## NQO1 (NAD(P)H dehydrogenase [quinone] 1) in Homo sapiens (entries 1 to 251 of 1004)

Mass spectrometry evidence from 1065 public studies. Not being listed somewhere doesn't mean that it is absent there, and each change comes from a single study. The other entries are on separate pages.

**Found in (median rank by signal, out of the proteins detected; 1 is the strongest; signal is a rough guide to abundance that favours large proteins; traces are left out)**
- OV81.2 cells; rank 4 of 7200 (1 study)
- MDA-MB-415 cells; rank 8 of 4000 (1 study)
- NCI-H2030 cells; rank 14 of 5600 (2 studies, 8 to 21)
- PNT1A cells; rank 38 of 5300 (1 study)
- MNT-1 cells; rank 41 of 5800 (2 studies, 26 to 56)
- A549-ACE2 cells (Homo sapiens with Severe acute respiratory syndrome-related coronavirus); rank 42 of 5700 (1 study)
- DU145 cells; rank 48 of 6200 (2 studies, 39 to 57)
- WM239A cells; rank 53 of 7200 (1 study)
- A549 cells (Homo sapiens with Influenza A virus); rank 56 of 7100 (4 studies, 46 to 440)
- NCI-H838 cells; rank 44 of 3100 (1 study)
- SW1463 cells; rank 74 of 8600 (1 study)
- patient-derived tumoroids; rank 65 of 6600 (1 study)
- A549 cells; rank 63 of 6200 (32 studies, middle half 41 to 98)
- SiHa cells (Homo sapiens with Human papillomavirus type 16); rank 51 of 3900 (1 study)
- C3A cells; rank 48 of 3400 (1 study)
- A549 cells (Homo sapiens with Simian adenovirus Y25 with Severe acute respiratory syndrome coronavirus 2); rank 67 of 6400 (1 study)
- KM12SM cells; rank 69 of 6700 (1 study)
- SNU-475 cells; rank 29 of 1000 (1 study)
- OE19 cells; rank 57 of 3200 (1 study)
- BT-549 cells; rank 78 of 5900 (4 studies, 59 to 650)
- H4 neuroglioma cells; rank 62 of 3500 (1 study)
- KM12C cells; rank 89 of 6800 (1 study)
- A549 cells (Homo sapiens with Influenza B virus); rank 80 of 5300 (1 study)
- A549 cells (Homo sapiens with Severe acute respiratory syndrome coronavirus 2); rank 70 of 4100 (4 studies, 39 to 200)
- ovarian clear cell carcinoma cells; rank 93 of 6100 (1 study)
- H1792 cells; rank 64 of 2900 (1 study)
- KM12L4a cells; rank 90 of 5600 (1 study)
- HCC1937 cells; rank 79 of 4100 (1 study)
- nasal epithelium ALI culture; rank 88 of 4300 (1 study)
- cervical squamous cell carcinoma cells; rank 110 of 6300 (1 study)
- nasal epithelium ALI culture (Homo sapiens with Severe acute respiratory syndrome coronavirus 2); rank 89 of 4300 (1 study)
- Caki-2 cells; rank 68 of 2100 (2 studies, 41 to 95)
- U251 cells; rank 110 of 5400 (3 studies, 95 to 240)
- upper respiratory tract swabs (Homo sapiens with Severe acute respiratory syndrome coronavirus 2); rank 53 of 1200 (1 study)
- neuroepithelial stem cells; rank 88 of 3200 (1 study)
- colorectal cancer organoids; rank 110 of 4600 (4 studies, 14 to 310)
- HepG2 cells; rank 120 of 5700 (22 studies, middle half 71 to 230)
- Huh1 cells; rank 130 of 5900 (2 studies, 36 to 220)
- UPMD2 cells; rank 94 of 3200 (1 study)
- MEL202 R625G-DEG cells; rank 150 of 7900 (1 study)
- anterior lens capsule; rank 130 of 5500 (1 study)
- SK-MEL-239 cells; rank 120 of 4700 (1 study)
- enteroids; rank 140 of 6300 (1 study)
- HSMM-C3 cells; rank 120 of 4100 (1 study)
- cardiac endothelial cells; rank 180 of 8400 (1 study)
- KKU-100 cells; rank 22 of 130 (1 study)
- SiHa cells; rank 74 of 1400 (1 study)
- jejunal enteroids; rank 170 of 6700 (1 study)
- brain endothelial cells; rank 190 of 8500 (1 study)
- HepAD38 cells; rank 140 of 4400 (1 study)
- mesangial cells; rank 170 of 6800 (1 study)
- 92-1 cells; rank 120 of 2900 (1 study)
- BT12 cells; rank 100 of 2400 (1 study)
- Huh7 cells (Homo sapiens with SARS coronavirus); rank 170 of 6500 (1 study)
- colon cancer cells; rank 170 of 6100 (1 study)
- UMRC-2 cells; rank 110 of 2400 (1 study)
- GP2d cells; rank 170 of 6200 (1 study)
- HFFF-TERT fibroblasts (Homo sapiens with human cytomegalovirus); rank 170 of 5800 (1 study)
- colon organoids; rank 130 of 3300 (3 studies, 79 to 460)
- Huh7 cells (Homo sapiens with MERS coronavirus); rank 190 of 6900 (1 study)
- RERF-LC-KJ cells; rank 130 of 3300 (1 study)
- lung endothelial cells; rank 210 of 8500 (1 study)
- OV231 cells; rank 200 of 7200 (1 study)
- A-498 cells; rank 170 of 5300 (2 studies, 160 to 180)
- dental pulp stem cells; rank 160 of 4400 (1 study)
- K029A cells; rank 200 of 6600 (1 study)
- HCC38 cells; rank 76 of 960 (1 study)
- bone marrow mesenchymal stem cells; rank 160 of 4000 (3 studies, 140 to 280)
- SW1990 cells; rank 210 of 7000 (1 study)
- H1944 cells; rank 130 of 2700 (1 study)
- VL-17A cells; rank 200 of 6100 (1 study)
- CaOV3 cells; rank 180 of 5000 (1 study)
- Panc 10.05 cells; rank 190 of 5500 (1 study)
- H4 cells; rank 180 of 5100 (1 study)
- AsPC-1 cells; rank 160 of 4000 (3 studies, 110 to 180)
- pancreatic cancer cell lines; rank 160 of 3500 (1 study)
- Capan-2 cells; rank 130 of 2400 (3 studies, 91 to 920)
- kidney endothelial cells; rank 250 of 8500 (1 study)
- A549-hACE2 cells; rank 220 of 6700 (1 study)
- EA.hy926 cells; rank 250 of 7900 (2 studies, 200 to 290)
- intestinal epithelial cell monolayers; rank 210 of 5500 (1 study)
- A549 cells (Homo sapiens with Human adenovirus C serotype 5); rank 210 of 5600 (1 study)
- Huh7 cells (Homo sapiens with Severe acute respiratory syndrome coronavirus 2); rank 250 of 7600 (1 study)
- HLE-B3 cells; rank 200 of 4600 (1 study)
- A549-hACE2 cells (Homo sapiens with Severe acute respiratory syndrome coronavirus 2); rank 240 of 6700 (1 study)
- LN-229 cells; rank 130 of 2000 (2 studies, 35 to 230)
- MFM223 and MDA-MB-231 cells; rank 250 of 6900 (1 study)
- H441 cells; rank 270 of 7600 (3 studies, 250 to 480)
- 3D bone model; rank 180 of 3300 (1 study)
- MIA PaCa-2 cells; rank 220 of 5000 (12 studies, middle half 180 to 320)
- BxPC-3 cells; rank 170 of 2800 (4 studies, 120 to 230)
- mammary xenograft tumor (Homo sapiens with Mus musculus); rank 290 of 8100 (1 study)
- endometrial stromal cells; rank 120 of 1300 (1 study)
- HPNE cells; rank 230 of 4900 (1 study)
- A549-ACE2 cells (Homo sapiens with Severe acute respiratory syndrome coronavirus 2); rank 250 of 5700 (3 studies, 44 to 350)
- liver sinusoidal endothelial cells; rank 270 of 6800 (1 study)
- synovial fibroblasts; rank 190 of 3200 (2 studies, 160 to 210)
- BT40 cells; rank 230 of 4600 (1 study)
- BT-20 cells; rank 260 of 6000 (2 studies, 120 to 410)
- LNCaP AI cells; rank 280 of 6700 (1 study)
- bone marrow stromal stem cells; rank 200 of 3700 (1 study)
- HFF-1 cells (Homo sapiens with Monkeypox virus); rank 190 of 3000 (1 study)
- urothelial cells; rank 300 of 7500 (1 study)
- LN-18 cells; rank 170 of 2300 (1 study)
- A549-ACE2 cells; rank 270 of 5700 (3 studies, 48 to 400)
- urothelial cells (Homo sapiens with BK polyomavirus); rank 310 of 7500 (1 study)
- aortic endothelial cells; rank 280 of 6100 (2 studies, 140 to 420)
- Hs 578T cells; rank 270 of 5600 (2 studies, 180 to 360)
- cancer-associated fibroblasts; rank 300 of 6700 (2 studies, 35 to 560)
- brown adipocytes; rank 200 of 3100 (1 study)
- OECM-1 cells; rank 310 of 6700 (1 study)
- liver endothelial cells; rank 350 of 8400 (1 study)
- Hs 766T cells; rank 190 of 2400 (2 studies, 180 to 200)
- SW620 cells; rank 280 of 5000 (6 studies, 190 to 470)
- RPE1 cells; rank 220 of 3000 (5 studies, 120 to 1000)
- SK-MEL-2 cells; rank 320 of 6600 (1 study)
- cytotrophoblast progenitor cells; rank 220 of 2900 (1 study)
- NCI-H23 cells; rank 300 of 5400 (2 studies, 260 to 340)
- HFF-1 cells; rank 280 of 4700 (4 studies, 62 to 360)
- induced hepatocytes; rank 310 of 5900 (1 study)
- SK-MEL-28 cells; rank 230 of 3100 (1 study)
- HFFF2 cells; rank 340 of 6700 (1 study)
- BJ-5ta cells; rank 330 of 6400 (1 study)
- bone marrow stromal cells; rank 220 of 2800 (2 studies, 160 to 280)
- BT-474 cells; rank 320 of 5800 (4 studies, 310 to 1400)
- A431/CCKBR cells; rank 250 of 3500 (1 study)
- HT-29 cells; rank 360 of 7100 (6 studies, 38 to 500)
- lung microvascular endothelial cells; rank 290 of 4600 (1 study)
- cardiac fibroblasts; rank 240 of 3200 (2 studies, 220 to 260)
- pericytes; rank 350 of 6500 (1 study)
- Ishikawa cells; rank 320 of 5400 (2 studies, 150 to 500)
- myoblasts (Homo sapiens with Zika virus); rank 260 of 3300 (1 study)
- foreskin fibroblasts; rank 250 of 3000 (3 studies, 200 to 420)
- AGS cells; rank 330 of 5300 (3 studies, 300 to 370)
- GAMG cells; rank 380 of 7000 (2 studies, 250 to 510)
- AC16 cells; rank 370 of 6500 (2 studies, 260 to 480)
- fibroblasts (Homo sapiens with human cytomegalovirus); rank 380 of 6600 (1 study)
- trophectoderm-like cells; rank 440 of 8600 (1 study)
- CFPAC-1 cells; rank 220 of 2200 (2 studies, 200 to 240)
- HFFF-TERT fibroblasts; rank 400 of 6900 (2 studies, 160 to 640)
- olfactory neuroepithelial cells; rank 260 of 2900 (1 study)
- EBC-1 cells; rank 350 of 5000 (2 studies, 53 to 650)
- KM12 cells; rank 370 of 5500 (2 studies, 170 to 570)
- MRC-5 cells; rank 300 of 3500 (3 studies, 200 to 490)
- HFFF-TERT fibroblasts (Homo sapiens with Vaccinia virus); rank 420 of 6900 (2 studies, 190 to 660)
- dermal microvascular endothelial cells; rank 420 of 6700 (2 studies, 230 to 600)
- SW480 cells; rank 410 of 6500 (9 studies, middle half 280 to 570)
- fibroblasts (Homo sapiens with Murine respirovirus); rank 440 of 7300 (1 study)
- HUVEC-CS cells; rank 400 of 5900 (1 study)
- SCC13 cells; rank 350 of 4400 (1 study)
- NCI-H1975 cells; rank 300 of 3000 (1 study)
- U-87 MG cells; rank 390 of 5200 (4 studies, 320 to 800)
- LS174T cells; rank 370 of 4700 (2 studies, 160 to 580)
- low-grade serous ovarian cancer cells; rank 310 of 3400 (1 study)
- renal proximal tubular epithelial cells (Homo sapiens with BK polyomavirus); rank 470 of 7500 (1 study)
- endothelial colony forming cells; rank 500 of 8300 (1 study)
- SCC61 cells; rank 310 of 3300 (1 study)
- HPAF-II cells; rank 340 of 3800 (2 studies, 300 to 370)
- pancreatic tumor epithelium; rank 310 of 3200 (1 study)
- prostate cancer organoids; rank 460 of 7100 (1 study)
- ARPE-19 cells; rank 450 of 6600 (2 studies, 280 to 620)
- T24 cells; rank 370 of 4400 (4 studies, 280 to 470)
- blood outgrowth endothelial cells; rank 510 of 8300 (1 study)
- OKF6/TERT1 cells; rank 360 of 4100 (1 study)
- SKOV3-IP1 cells; rank 450 of 6300 (1 study)
- MKN cells; rank 270 of 2200 (1 study)
- MRC-5 cells (Homo sapiens with Simian adenovirus Y25 with Severe acute respiratory syndrome coronavirus 2); rank 440 of 5900 (1 study)
- fibroblasts; rank 430 of 5700 (6 studies, 120 to 530)
- LS1034 cells; rank 510 of 7900 (1 study)
- dermal fibroblasts; rank 410 of 5000 (9 studies, middle half 150 to 510)
- head and neck squamous cell carcinoma tumor; rank 550 of 9200 (1 study)
- OE33 cells; rank 390 of 4600 (2 studies, 230 to 550)
- MCF7 cells; rank 370 of 4200 (37 studies, middle half 240 to 510)
- glioblastoma primary cells; rank 330 of 3200 (1 study)
- NUGC cells; rank 280 of 2200 (1 study)
- gingival fibroblasts (Homo sapiens with Human alphaherpesvirus 1); rank 420 of 5200 (1 study)
- coronary artery endothelial cells; rank 410 of 4700 (3 studies, 65 to 730)
- NB1 cells; rank 540 of 8300 (2 studies, 520 to 570)
- subcutaneous adipose tissue; rank 340 of 3100 (4 studies, 240 to 990)
- H1299 cells; rank 520 of 7300 (3 studies, 270 to 1300)
- skin fibroblasts; rank 400 of 4300 (8 studies, middle half 330 to 880)
- N/TERT keratinocytes; rank 420 of 4700 (1 study)
- lung adenocarcinoma cells; rank 460 of 5600 (3 studies, 110 to 2500)
- gastric cancer cell lines; rank 540 of 7500 (1 study)
- glomeruli; rank 390 of 3800 (2 studies, 220 to 550)
- internal thoracic artery endothelial cells; rank 340 of 3000 (1 study)
- osteoblasts; rank 530 of 7100 (1 study)
- cancer cell lines; rank 530 of 6900 (2 studies, 190 to 870)
- SUM159PT cells; rank 480 of 5600 (6 studies, 170 to 800)
- air-liquid interface bronchial epithelial cultures (Homo sapiens with Rhinovirus C); rank 280 of 1900 (1 study)
- cholangiocytes; rank 560 of 7500 (1 study)
- hTERT RPE-1 cells; rank 550 of 7100 (3 studies, 280 to 1300)
- renal proximal tubular epithelial cells; rank 570 of 7500 (1 study)
- PSN1 cells; rank 620 of 8900 (1 study)
- MKN45 cells; rank 330 of 2400 (1 study)
- tumor pericytes; rank 500 of 5600 (1 study)
- SW48 cells; rank 390 of 3400 (1 study)
- visceral adipose tissue; rank 320 of 2300 (3 studies, 210 to 500)
- LNCaP cells; rank 480 of 5000 (8 studies, middle half 260 to 990)
- HGEK-16 gingival keratinocytes (Homo sapiens with Aggregatibacter actinomycetemcomitans); rank 390 of 3300 (1 study)
- Huh7 cells; rank 550 of 6500 (12 studies, middle half 300 to 960)
- gastric tumor tissue; rank 270 of 1500 (1 study)
- QH cells; rank 420 of 3500 (1 study)
- Huh7 cells (Homo sapiens with Zika virus); rank 300 of 1800 (1 study)
- pancreatic ductal adenocarcinoma cells; rank 270 of 1400 (1 study)
- bone marrow mesenchymal stromal cells; rank 490 of 4800 (2 studies, 480 to 510)
- Calu-3 cells (Homo sapiens with Severe acute respiratory syndrome coronavirus 2); rank 610 of 7400 (4 studies, 220 to 860)
- PL45 cells; rank 360 of 2500 (1 study)
- intestinal organoid monolayers (Homo sapiens with microbial community); rank 580 of 6300 (1 study)
- testicular peritubular cells; rank 370 of 2600 (2 studies, 260 to 470)
- NUGC-4 cells; rank 350 of 2300 (1 study)
- RD cells; rank 650 of 7700 (2 studies, 470 to 830)
- meibomian gland carcinoma cells; rank 450 of 3800 (1 study)
- synovial fluid; rank 100 of 180 (1 study)
- bladder cancer cell lines; rank 520 of 4900 (1 study)
- HBEC3-KT cells; rank 510 of 4600 (1 study)
- glioma stem cells; rank 630 of 7000 (3 studies, 460 to 720)
- DLD-1 cells; rank 490 of 4200 (8 studies, middle half 400 to 540)
- HaCaT cells (Homo sapiens with Human alphaherpesvirus 1); rank 570 of 5800 (1 study)
- kidney tubular epithelial cells; rank 720 of 9200 (1 study)
- HGEK-16 gingival keratinocytes (Homo sapiens with Aggregatibacter aphrophilus); rank 440 of 3300 (1 study)
- ERα-CALUX cells; rank 530 of 4700 (1 study)
- NCI-H292 cells; rank 600 of 6000 (1 study)
- brain microvascular endothelial cells; rank 540 of 4900 (5 studies, 340 to 880)
- NCI-H1650 cells; rank 450 of 3300 (1 study)
- HUVEC; rank 610 of 6000 (7 studies, 280 to 1800)
- differentiated neurons; rank 440 of 3200 (1 study)
- trophectoderm stem cells; rank 440 of 3000 (1 study)
- JSQ-3 cells; rank 460 of 3300 (1 study)
- adipocytes; rank 500 of 3700 (2 studies, 310 to 690)
- H1975 cells; rank 450 of 3000 (1 study)
- SK-OV-3 cells; rank 520 of 3900 (5 studies, 210 to 920)
- MCF7 and T47D cells; rank 720 of 7400 (1 study)
- HCT116 cells; rank 600 of 5100 (32 studies, middle half 420 to 820)
- SU.86.86 cells; rank 740 of 7900 (1 study)
- astrocytes; rank 530 of 4000 (3 studies, 510 to 2000)
- hepatic stellate cells; rank 680 of 6400 (1 study)
- Huh7 cells (Homo sapiens with Poliovirus); rank 360 of 1800 (1 study)
- WI-38 cells; rank 430 of 2500 (1 study)
- HGEK-16 gingival keratinocytes; rank 480 of 3100 (1 study)
- OVCAR-3 cells; rank 740 of 7300 (3 studies, 520 to 760)
- menstrual blood-derived mesenchymal stem cells; rank 310 of 1300 (1 study)
- SF188 cells; rank 460 of 2800 (1 study)
- HFF-1 cells (Homo sapiens with Human betaherpesvirus 5); rank 620 of 5100 (1 study)
- BJ fibroblasts; rank 430 of 2500 (1 study)
- AC16 cells (Homo sapiens with Severe acute respiratory syndrome coronavirus 2); rank 580 of 4400 (1 study)
- BEAS-2B cells; rank 440 of 2500 (3 studies, 190 to 460)
- DKFZ-BT40 cells; rank 660 of 5600 (1 study)
- MCF10A cells; rank 520 of 3400 (11 studies, middle half 410 to 1000)
- A375 cells; rank 680 of 5900 (14 studies, middle half 380 to 880)
- A1847 cells; rank 590 of 4400 (1 study)